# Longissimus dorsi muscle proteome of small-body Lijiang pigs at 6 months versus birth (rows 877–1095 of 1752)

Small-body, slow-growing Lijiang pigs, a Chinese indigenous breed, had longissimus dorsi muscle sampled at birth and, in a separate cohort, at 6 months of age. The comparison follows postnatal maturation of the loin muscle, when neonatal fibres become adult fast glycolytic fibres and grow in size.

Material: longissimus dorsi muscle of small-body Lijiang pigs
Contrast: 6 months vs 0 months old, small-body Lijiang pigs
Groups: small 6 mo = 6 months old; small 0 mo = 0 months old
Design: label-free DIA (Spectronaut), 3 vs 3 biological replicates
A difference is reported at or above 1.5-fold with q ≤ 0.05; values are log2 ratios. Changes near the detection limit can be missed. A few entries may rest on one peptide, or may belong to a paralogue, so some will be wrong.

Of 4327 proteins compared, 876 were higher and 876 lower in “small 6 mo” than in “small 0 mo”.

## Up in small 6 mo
JSRP1 – junctional sarcoplasmic reticulum protein 1 [ENSSSCP00000056852.1] | +1.2, q=0.001
PRKAA2 – 5'-AMP-activated protein kinase catalytic subunit alpha-2 [Q28948] | +1.2, q=0.002
ENSSSCP00000009602.4 – fibrinogen alpha chain | +1.2, q=0.008
GAB1 – GRB2 associated binding protein 1 [ENSSSCP00000029177.3] | +1.2, q=0.002
MOSPD1 – motile sperm domain containing 1 [ENSSSCP00000013485.3] | +1.2, q=0.006
ENSSSCP00000071106.1 | +1.2, q=0.003
PSMD5 – proteasome 26S subunit, non-ATPase 5 [ENSSSCP00000061892.1] | +1.2, q=0.001
ZC3H7B – zinc finger CCCH-type containing 7B [ENSSSCP00000040533.1] | +1.2, q=0.02
CRELD1 – cysteine rich with EGF like domains 1 [ENSSSCP00000012319.4] | +1.2, q=0.0008
ARMH3 – armadillo like helical domain containing 3 [ENSSSCP00000011262.2] | +1.2, q=0.001
HIF1AN – hypoxia inducible factor 1 subunit alpha inhibitor [ENSSSCP00000051065.3] | +1.2, q=0.005
ENSSSCP00000025461.3 | +1.2, q=0.002
GRB2 – growth factor receptor bound protein 2 [ENSSSCP00000018229.2] | +1.2, q=0.001
FN3K – fructosamine 3 kinase [ENSSSCP00000018148.4] | +1.2, q=0.0008
ENSSSCP00000048297.2 – SUZ RNA binding domain containing 1 | +1.2, q=0.004
ENSSSCP00000031221.1 | +1.2, q=0.0009
EEF2K – eukaryotic elongation factor 2 kinase [ENSSSCP00000035506.3] | +1.2, q=0.01
SMAD4 – Mothers against decapentaplegic homolog 4 [Q9GKQ9] | +1.2, q=0.001
FPGT – fucose-1-phosphate guanylyltransferase [ENSSSCP00000078721.1] | +1.2, q=0.0008
ENSSSCP00000044154.2 | +1.2, q=0.004
MAPK8 – mitogen-activated protein kinase 8 [ENSSSCP00000030604.4] | +1.2, q=0.004
LTA4H – leukotriene A4 hydrolase [ENSSSCP00000000954.4] | +1.2, q=0.002
CKMT2 – creatine kinase, mitochondrial 2 [ENSSSCP00000063621.1] | +1.2, q=0.0007
TNNT1 – troponin T1, slow skeletal type [ENSSSCP00000026745.2] | +1.2, q=0.005
USP9X – ubiquitin specific peptidase 9 X-linked [ENSSSCP00000041675.3] | +1.2, q=0.0009
ENSSSCP00000079403.1 | +1.2, q=0.02
SORD – sorbitol dehydrogenase [ENSSSCP00000047058.2] | +1.2, q=0.002
ZNF511 – zinc finger protein 511 [ENSSSCP00000011486.2] | +1.2, q=0.01
PYGL – glycogen phosphorylase L [ENSSSCP00000005402.5] | +1.1, q=0.0006
PRKAA1 – protein kinase AMP-activated catalytic subunit alpha 1 [ENSSSCP00000024198.2] | +1.1, q=0.006
UBE2D2 – ubiquitin conju [ENSSSCP00000057683.2] | +1.1, q=0.001
KLHL41 – kelch like family member 41 [ENSSSCP00000043793.3] | +1.1, q=0.002
CDC34 – cell division cycle 34, ubiqiutin conjugating enzyme [ENSSSCP00000058495.1] | +1.1, q=0.006
L3HYPDH – trans-L-3-hydroxyproline dehydratase [ENSSSCP00000034976.1] | +1.1, q=0.001
MLEC – malectin [ENSSSCP00000036114.2] | +1.1, q=0.005
ENSSSCP00000060009.1 | +1.1, q=0.04
CLIP1 – CAP-Gly domain containing linker protein 1 [ENSSSCP00000042678.3] | +1.1, q=0.0008
CBFB – core-binding factor subunit beta [ENSSSCP00000037254.3] | +1.1, q=0.004
MED20 – mediator complex subunit 20 [ENSSSCP00000037006.1] | +1.1, q=0.008
EIF4E3 – eukaryotic translation initiation factor 4E family member 3 [ENSSSCP00000037747.3] | +1.1, q=0.04
PLIN4 – perilipin 4 [ENSSSCP00000014361.4] | +1.1, q=0.006
LDHD – lactate dehydrogenase D [ENSSSCP00000002927.4] | +1.1, q=0.003
RETSAT – retinol saturase [ENSSSCP00000008794.2] | +1.1, q=0.007
ENSSSCP00000050879.2 | +1.1, q=0.03
PRDX2 – peroxiredoxin 2 [ENSSSCP00000039283.1] | +1.1, q=0.0005
ANO10 – anoctamin 10 [ENSSSCP00000012043.4] | +1.1, q=0.004
LRRC39 – leucine rich repeat containing 39 [ENSSSCP00000034614.2] | +1.1, q=0.0008
HINT1 – histidine triad nucleotide binding protein 1 [ENSSSCP00000015173.2] | +1.1, q=0.003
ZC3H15 – zinc finger CCCH-type containing 15 [ENSSSCP00000016981.2] | +1.1, q=0.009
STIP1 – stress induced phosphoprotein 1 [ENSSSCP00000025642.2] | +1.1, q=0.001
ENSSSCP00000012965.2 | +1.1, q=0.001
ENSSSCP00000078011.1 | +1.1, q=0.005
ENSSSCP00000060490.1 – oxidative stress responsive kinase 1 | +1.1, q=0.0006
DPP9 – dipeptidyl peptidase 9 [ENSSSCP00000025200.2] | +1.1, q=0.002
BCAP29 – B cell receptor associated protein 29 [ENSSSCP00000041749.1] | +1.1, q=0.002
PSMA2 – proteasome 20S subunit alpha 2 [ENSSSCP00000035465.1] | +1.1, q=0.002
CLIC5 – chloride intracellular channel 5 [ENSSSCP00000031471.2] | +1.1, q=0.004
PPP3CB – protein phosphatase 3 catalytic subunit beta [ENSSSCP00000029235.2] | +1.1, q=0.02
CETN3 – centrin 3 [ENSSSCP00000015048.3] | +1.1, q=0.006
SAR1B – secretion associated Ras related GTPase 1B [ENSSSCP00000015216.3] | +1.1, q=0.003
UGP2 – UDP-glucose pyrophosphorylase 2 [ENSSSCP00000031819.2] | +1.1, q=0.002
GNPNAT1 – glucosamine-phosphate N-acetyltransferase 1 [ENSSSCP00000037738.1] | +1.1, q=0.02
MYH7B – myosin heavy chain 7B [ENSSSCP00000053242.2] | +1.1, q=0.006
PPP3R1 – protein phosphatase 3 regulatory subunit B, alpha [ENSSSCP00000041537.2] | +1.1, q=0.004
ENSSSCP00000048496.1 | +1.1, q=0.001
BAG3 – BAG cochaperone 3 [ENSSSCP00000011385.4] | +1.1, q=0.008
PXK – PX domain containing serine/threonine kinase like [ENSSSCP00000012227.5] | +1.1, q=0.04
MTARC2 – mitochondrial amidoxime reducing component 2 [ENSSSCP00000063782.1] | +1.1, q=0.002
TMCO1 – transmembrane and coiled-coil domains 1 [ENSSSCP00000077777.1] | +1.1, q=0.001
STX16 – syntaxin 16 [ENSSSCP00000008015.4] | +1.1, q=0.04
NOLC1 – nucleolar and coiled-body phosphoprotein 1 [ENSSSCP00000011267.4] | +1.1, q=0.02
FOCAD – focadhesin [ENSSSCP00000041592.1] | +1.0, q=0.002
SUOX – sulfite oxidase [ENSSSCP00000000396.4] | +1.0, q=0.01
VCP – valosin containing protein [ENSSSCP00000005692.3] | +1.0, q=0.001
BSDC1 – BSD domain containing 1 [ENSSSCP00000020098.2] | +1.0, q=0.003
TMED5 – transmembrane p24 trafficking protein 5 [ENSSSCP00000007351.3] | +1.0, q=0.001
PSMA4 – proteasome 20S subunit alpha 4 [ENSSSCP00000065580.1] | +1.0, q=0.002
TUBA8 – tubulin alpha 8 [ENSSSCP00000051534.3] | +1.0, q=0.005
PPME1 – protein phosphatase methylesterase 1 [ENSSSCP00000073072.1] | +1.0, q=0.003
ENSSSCP00000078935.1 | +1.0, q=0.04
DHRS7B – dehydrogenase/reductase 7B [ENSSSCP00000037708.3] | +1.0, q=0.001
CAPN1 – calpain 1 [ENSSSCP00000067028.2] | +1.0, q=0.002
NSFL1C – NSFL1 cofactor [ENSSSCP00000007652.4] | +1.0, q=0.007
SOD1 – superoxide dismutase 1 [ENSSSCP00000026815.3] | +1.0, q=0.007
HOMER3 – homer scaffold protein 3 [ENSSSCP00000014799.3] | +1.0, q=0.002
HSPA8 – heat shock protein family A (Hsp70) member 8 [ENSSSCP00000016063.3] | +1.0, q=0.003
PDCD5 – programmed cell death 5 [ENSSSCP00000077785.1] | +1.0, q=0.001
EMC7 – ER membrane protein complex subunit 7 [ENSSSCP00000027867.1] | +1.0, q=0.01
SUMO1 – Small ubiquitin-related modifier 1 [A7WLH8] | +1.0, q=0.008
BROX – BRO1 domain and CAAX motif containing [ENSSSCP00000011552.4] | +1.0, q=0.004
SLC41A3 – solute carrier family 41 member 3 [ENSSSCP00000001995.4] | +1.0, q=0.02
CAMK2B – calcium/calmodulin dependent protein kinase II beta [ENSSSCP00000017738.3] | +1.0, q=0.001
SUGT1 – SGT1 homolog, MIS12 kinetochore complex assembly cochaperone [ENSSSCP00000033807.1] | +1.0, q=0.002
CUL1 – cullin 1 [ENSSSCP00000032709.2] | +1.0, q=0.001
RFESD – Rieske Fe-S domain containing [ENSSSCP00000064519.1] | +1.0, q=0.01
PREP – Prolyl endopeptidase [P23687] | +1.0, q=0.002
ENSSSCP00000078826.1 | +1.0, q=0.009
ENSSSCP00000005849.4 | +1.0, q=0.02
ENSSSCP00000041972.3 | +1.0, q=0.04
PSMA7 – proteasome 20S subunit alpha 7 [ENSSSCP00000047002.1] | +1.0, q=0.001
DCUN1D4 – defective in cullin neddylation 1 domain containing 4 [ENSSSCP00000009417.2] | +1.0, q=0.002
ENSSSCP00000059047.1 | +1.0, q=0.001
DHDH – Trans-1,2-dihydrobenzene-1,2-diol dehydrogenase [Q9TV69] | +1.0, q=0.0009
L2HGDH – L-2-hydroxyglutarate dehydrogenase [ENSSSCP00000034040.3] | +1.0, q=0.002
ALAD – aminolevulinate dehydratase [ENSSSCP00000055833.2] | +1.0, q=0.01
CHMP4B – charged multivesicular body protein 4B [ENSSSCP00000007744.3] | +1.0, q=0.003
ODR4 – odr-4 GPCR localization factor homolog [ENSSSCP00000016516.3] | +1.0, q=0.002
PPID – peptidylprolyl isomerase D [ENSSSCP00000009470.2] | +1.0, q=0.01
GMFG – glia maturation factor gamma [ENSSSCP00000047607.2] | +1.0, q=0.02
CSNK2A2 – casein kinase 2 alpha 2 [ENSSSCP00000003024.3] | +1.0, q=0.04

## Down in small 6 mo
GNG12 – G protein subunit gamma 12 [ENSSSCP00000079501.1] | -1.0, q=0.009
PLP2 [ENSSSCP00000013083.2] | -1.0, q=0.002
MMAB – metabolism of cobalamin associated B [ENSSSCP00000010599.4] | -1.0, q=0.02
FBL – fibrillarin [ENSSSCP00000019383.3] | -1.0, q=0.002
RHOB – ras homolog family member B [ENSSSCP00000069510.1] | -1.0, q=0.01
LMNA – lamin A/C [ENSSSCP00000042248.1] | -1.0, q=0.002
MT-ATP6 – ATP synthase F(0) complex subunit a [Q35915] | -1.0, q=0.003
RMDN1 – regulator of microtubule dynamics 1 [ENSSSCP00000031910.2] | -1.0, q=0.005
ENSSSCP00000036604.1 | -1.0, q=0.04
CNN3 – calponin 3 [ENSSSCP00000060424.1] | -1.0, q=0.005
MRPS30 – mitochondrial ribosomal protein S30 [ENSSSCP00000072142.1] | -1.0, q=0.006
TXN2 – thioredoxin 2 [ENSSSCP00000000148.4] | -1.0, q=0.002
ENSSSCP00000023570.2 – DNA topoisomerase I | -1.0, q=0.01
FBLN1 – fibulin 1 [ENSSSCP00000000011.3] | -1.0, q=0.006
SRRM1 – serine and arginine repetitive matrix 1 [ENSSSCP00000047802.1] | -1.0, q=0.006
ENSSSCP00000054427.1 – DEAD-box helicase 17 | -1.0, q=0.001
SPTAN1 – spectrin alpha, non-erythrocytic 1 [ENSSSCP00000036441.1] | -1.0, q=0.003
MVD – mevalonate diphosphate decarboxylase [ENSSSCP00000041035.1] | -1.0, q=0.04
MAGOH – mago homolog, exon junction complex subunit [ENSSSCP00000004165.2] | -1.0, q=0.03
MCU – mitochondrial calcium uniporter [ENSSSCP00000067302.1] | -1.0, q=0.002
SPTBN1 – spectrin beta, non-erythrocytic 1 [ENSSSCP00000079443.1] | -1.0, q=0.002
CRTC1 – CREB regulated transcription coactivator 1 [ENSSSCP00000014795.4] | -1.0, q=0.01
DHX9 – DExH-box helicase 9 [ENSSSCP00000029386.2] | -1.0, q=0.002
NME1 – NME/NM23 nucleoside diphosphate kinase 1 [ENSSSCP00000046889.1] | -1.0, q=0.002
USP8 – ubiquitin specific peptidase 8 [ENSSSCP00000034958.3] | -1.0, q=0.02
INPP1 – inositol polyphosphate-1-phosphatase [ENSSSCP00000017004.2] | -1.0, q=0.04
SRSF1 – Serine/arginine-rich splicing factor 1 [Q3YLA6] | -1.0, q=0.003
ACSF2 – acyl-CoA synthetase family member 2 [ENSSSCP00000052869.1] | -1.0, q=0.002
NIBAN1 – niban apoptosis regulator 1 [ENSSSCP00000030568.2] | -1.0, q=0.02
AEBP1 – AE binding protein 1 [ENSSSCP00000017744.2] | -1.0, q=0.04
HNRNPL – heterogeneous nuclear ribonucleoprotein L [ENSSSCP00000044313.3] | -1.0, q=0.001
ENSSSCP00000015958.5 | -1.0, q=0.01
PTGFRN – prostaglandin F2 receptor inhibitor [ENSSSCP00000007183.5] | -1.0, q=0.03
COX2 – mitochondrially encoded cytochrome c oxidase II [ENSSSCP00000019138.1] | -1.0, q=0.007
PFKL – phosphofructokinase, liver type [ENSSSCP00000022897.3] | -1.0, q=0.006
ETFA – electron transfer flavoprotein subunit alpha [ENSSSCP00000067929.1] | -1.0, q=0.003
SMARCE1 – SWI/SNF related, matrix associated, actin dependent regulator of chromatin, subfamily e, member 1 [ENSSSCP00000049184.3] | -1.0, q=0.004
RRM1 – ribonucleotide reductase catalytic subunit M1 [ENSSSCP00000015710.5] | -1.0, q=0.007
NDUFB1 – NADH:ubiquinone oxidoreductase subunit B1 [ENSSSCP00000002650.2] | -1.0, q=0.001
MRPS31 – mitochondrial ribosomal protein S31 [ENSSSCP00000010002.3] | -1.0, q=0.03
POFUT1 – protein O-fucosyltransferase 1 [ENSSSCP00000007712.2] | -1.0, q=0.009
DIP2B – disco interacting B [ENSSSCP00000059926.1] | -1.0, q=0.03
PTGES2 – prostaglandin E synthase 2 [ENSSSCP00000006036.3] | -1.0, q=0.002
ENSSSCP00000041779.2 | -1.0, q=0.01
RALB – RAS like proto-onco B [ENSSSCP00000038583.1] | -1.0, q=0.005
TPM4 – Tropomyosin alpha-4 chain [P67937] | -1.0, q=0.01
COX6C – cytochrome c oxidase subunit 6C [ENSSSCP00000080138.1] | -1.0, q=0.002
HSPA12B – heat shock protein family A (Hsp70) member 12B [ENSSSCP00000040509.2] | -1.0, q=0.002
HNRNPC – heterogeneous nuclear ribonucleoprotein C [ENSSSCP00000044204.3] | -1.0, q=0.002
RPS7 – ribosomal protein S7 [ENSSSCP00000019211.3] | -1.0, q=0.006
METAP1D – methionyl aminopeptidase type 1D, mitochondrial [ENSSSCP00000016903.5] | -0.9, q=0.02
SEPTIN8 – septin 8 [ENSSSCP00000015196.5] | -0.9, q=0.005
ACOT9 – acyl-CoA thioesterase 9 [ENSSSCP00000012957.4] | -0.9, q=0.004
SSRP1 – structure specific recognition protein 1 [ENSSSCP00000034606.1] | -0.9, q=0.03
NCL – nucleolin [ENSSSCP00000017242.4] | -0.9, q=0.001
ECH1 – enoyl-CoA hydratase 1 [ENSSSCP00000024254.2] | -0.9, q=0.004
LIMA1 – LIM domain and actin binding 1 [ENSSSCP00000038082.2] | -0.9, q=0.003
MRPL28 – mitochondrial ribosomal protein L28 [ENSSSCP00000008524.5] | -0.9, q=0.02
ETFB – Electron transfer flavoprotein subunit beta [Q6UAQ8] | -0.9, q=0.003
SEC61A1 – SEC61 translocon subunit alpha 1 [ENSSSCP00000021941.3] | -0.9, q=0.003
NT5C2 – 5'-nucleotidase, cytosolic II [ENSSSCP00000011286.5] | -0.9, q=0.02
MRPL39 – mitochondrial ribosomal protein L39 [ENSSSCP00000012803.3] | -0.9, q=0.02
CHCHD10 – coiled-coil-helix-coiled-coil-helix domain containing 10 [ENSSSCP00000010746.2] | -0.9, q=0.01
IK – IK cytokine [ENSSSCP00000042528.3] | -0.9, q=0.01
CAV2 – Caveolin-2 [Q2QLE2] | -0.9, q=0.008
MT-ND2 – NADH-ubiquinone oxidoreductase chain 2 [O79875] | -0.9, q=0.004
NLN – neurolysin [ENSSSCP00000017773.3] | -0.9, q=0.001
SRM – spermidine synthase [ENSSSCP00000076175.1] | -0.9, q=0.007
NR3C1 – nuclear receptor subfamily 3 group C member 1 [ENSSSCP00000046572.3] | -0.9, q=0.01
DDX46 – DEAD-box helicase 46 [ENSSSCP00000026552.2] | -0.9, q=0.01
CISD3 – CDGSH iron sulfur domain 3 [ENSSSCP00000027759.4] | -0.9, q=0.006
EXOSC4 – exosome component 4 [ENSSSCP00000006334.2] | -0.9, q=0.01
MRPL50 – mitochondrial ribosomal protein L50 [ENSSSCP00000020688.2] | -0.9, q=0.004
NPM1 – nucleophosmin 1 [ENSSSCP00000027846.2] | -0.9, q=0.009
ENY2 – ENY2 transcription and export complex 2 subunit [ENSSSCP00000031993.1] | -0.9, q=0.007
EIF4A3 – Eukaryotic initiation factor 4A-III [A6M931] | -0.9, q=0.001
TMLHE – trimethyllysine hydroxylase, epsilon [ENSSSCP00000013615.3] | -0.9, q=0.01
ENSSSCP00000034253.2 | -0.9, q=0.004
POLR2F – RNA polymerase II, I and III subunit F [ENSSSCP00000000120.3] | -0.9, q=0.007
SPARC – secreted protein acidic and cysteine rich [ENSSSCP00000018097.5] | -0.9, q=0.02
GNAI2 – G protein subunit alpha i2 [ENSSSCP00000012152.2] | -0.9, q=0.004
HSPD1 – heat shock protein family D (Hsp60) member 1 [ENSSSCP00000079655.1] | -0.9, q=0.002
PLGRKT – plasminogen receptor with a C-terminal lysine [ENSSSCP00000005603.2] | -0.9, q=0.01
DPP7 – dipeptidyl peptidase 7 [ENSSSCP00000031671.2] | -0.9, q=0.03
SMC3 – structural maintenance of chromosomes 3 [ENSSSCP00000064088.1] | -0.9, q=0.003
TXNDC5 – thioredoxin domain containing 5 [ENSSSCP00000046853.2] | -0.9, q=0.002
GON7 – EKC/KEOPS complex subunit GON7 [P0C8B5] | -0.9, q=0.02
TUBB6 – tubulin beta 6 class V [ENSSSCP00000051906.1] | -0.9, q=0.007
PICALM – phosphatidylinositol binding clathrin assembly protein [ENSSSCP00000071140.2] | -0.9, q=0.007
ENDOD1 – endonuclease domain containing 1 [ENSSSCP00000015889.2] | -0.9, q=0.002
PGM5 – phosphoglucomutase 5 [ENSSSCP00000005635.3] | -0.9, q=0.02
NDUFB6 – NADH:ubiquinone oxidoreductase subunit B6 [ENSSSCP00000011737.3] | -0.9, q=0.002
CLTA – clathrin light chain A [ENSSSCP00000055095.1] | -0.9, q=0.005
GNAI3 – G protein subunit alpha i3 [ENSSSCP00000007279.2] | -0.9, q=0.002
DR1 – down-regulator of transcription 1 [ENSSSCP00000068832.1] | -0.9, q=0.02
FKBP9 – FKBP prolyl isomerase 9 [ENSSSCP00000026826.2] | -0.9, q=0.03
DCN – decorin [ENSSSCP00000073505.1] | -0.9, q=0.02
LPP – LIM domain containing preferred translocation partner in lipoma [ENSSSCP00000012582.5] | -0.9, q=0.004
NUDT21 – nudix hydrolase 21 [ENSSSCP00000035805.1] | -0.9, q=0.004
CD47 – CD47 molecule [ENSSSCP00000012724.4] | -0.9, q=0.006
NIFK – nucleolar protein interacting with the FHA domain of MKI67 [ENSSSCP00000016670.2] | -0.9, q=0.02
TSC22D4 – TSC22 domain family member 4 [ENSSSCP00000064554.2] | -0.9, q=0.005
XIRP2 – xin actin binding repeat containing 2 [ENSSSCP00000043657.3] | -0.9, q=0.04
CBR4 – carbonyl reductase 4 [ENSSSCP00000010376.3] | -0.9, q=0.003
HDLBP – high density lipoprotein binding protein [ENSSSCP00000079921.1] | -0.9, q=0.02
LRPPRC – leucine rich pentatricopeptide repeat containing [ENSSSCP00000009020.4] | -0.9, q=0.003
GPC1 – glypican 1 [ENSSSCP00000047245.1] | -0.9, q=0.02
SEPTIN9 – septin 9 [ENSSSCP00000064571.1] | -0.9, q=0.002
PPA2 – inorganic pyrophosphatase 2 [ENSSSCP00000022790.2] | -0.9, q=0.002